## RGLG2 E3 ubiquitin-protein ligase RGLG2, Arabidopsis thaliana [Q9LY87]

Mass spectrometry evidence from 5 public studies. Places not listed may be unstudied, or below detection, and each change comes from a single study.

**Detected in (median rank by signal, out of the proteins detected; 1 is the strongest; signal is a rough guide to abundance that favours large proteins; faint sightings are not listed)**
  seed	no. 4100 of 7800 (1 study)

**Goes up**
  seeds of Arabidopsis thaliana accession Cvi-0 vs seeds of Arabidopsis thaliana accession Col-0 | Cvi-0 vs Col-0, imbibed seeds, monosomal fraction | 3.5-fold (n=3)

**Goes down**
  seeds of Arabidopsis thaliana accession Col-0 | imbibed (48 h) vs freshly harvested seeds, polysomal fraction | 5.1-fold (n=3)
  whole seedlings of Arabidopsis thaliana Col-0 grown 3 days in the dark | 96 h white light vs 0 h (etiolated) | 2.4-fold (n=3)
  Arabidopsis thaliana Col-0 plants | carbon starvation vs control with carbon | 1.7-fold (n=4)

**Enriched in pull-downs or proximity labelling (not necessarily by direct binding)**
  streptavidin pull-downs from roots of Arabidopsis thaliana seedlings fed biotin | CASP1-TurboID vs cytosolic TurboID | 48-fold (n=3)
  streptavidin pull-downs from roots of Arabidopsis thaliana seedlings fed biotin | CASP1-TurboID vs plasma membrane TurboID (SYP122) | 5.1-fold (n=3)